## F-box A protein (fbxa-136) in Caenorhabditis elegans

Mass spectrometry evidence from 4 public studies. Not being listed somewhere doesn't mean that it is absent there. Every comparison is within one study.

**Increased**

* UV-B (60 mJ/cm2, 6 h) vs mock treatment — whole L1 larvae of Caenorhabditis elegans (wild type N2) — 1.9-fold (n=5)
* UV-B (60 mJ/cm2, 6 h) vs mock treatment — whole L1 larvae of Caenorhabditis elegans lin-52(n771) mutants — 1.9-fold (n=5)
* day 5 vs day 1 of adulthood, wild type — whole adult C. elegans worms — 8.9-fold (n=4)
* daf-2(e1370) vs wild type, both at day 15 of adulthood — whole adult C. elegans worms — 9.1-fold (n=4)

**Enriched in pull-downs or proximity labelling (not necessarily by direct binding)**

* DAF-16::TurboID pull-down vs control line pull-down, wild-type background — streptavidin pull-downs of biotinylated proteins from whole Caenorhabditis elegans animals — 22-fold (n=3)
* UFD-3 TurboID pull-down vs no TurboID control — streptavidin pull-downs from Caenorhabditis elegans worms — 7.9-fold (n=3)